# Rattus norvegicus Adss1 Adenylosuccinate synthetase isozyme 1 [M0R629]

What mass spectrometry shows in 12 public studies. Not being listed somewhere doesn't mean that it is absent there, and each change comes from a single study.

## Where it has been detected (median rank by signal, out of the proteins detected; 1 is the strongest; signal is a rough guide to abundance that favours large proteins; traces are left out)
• skeletal muscle; rank 140 of 3400 (1 study)
• tibialis anterior muscle; rank 100 of 640 (1 study)
• heart; rank 340 of 4400 (5 studies, 280 to 1100)
• cochlea; rank 890 of 2000 (1 study)
• PC12 cells; rank 1800 of 3900 (1 study)
• kidney; rank 2300 of 5100 (1 study)
• lung; rank 2900 of 7600 (2 studies)
• cardiomyocytes; rank 2300 of 4000 (1 study)
• testis; rank 2900 of 5600 (1 study)

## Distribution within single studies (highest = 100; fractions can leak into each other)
• skeletal muscle 100, kidney 3, testis 2, lung 2

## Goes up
• NHE6 knockout vs wild type, in hippocampus of 8.5-month-old male rats: 1.4x (n=7)

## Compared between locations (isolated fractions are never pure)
• leg muscle vs kidney, in Rattus norvegicus: 41x higher (n=4)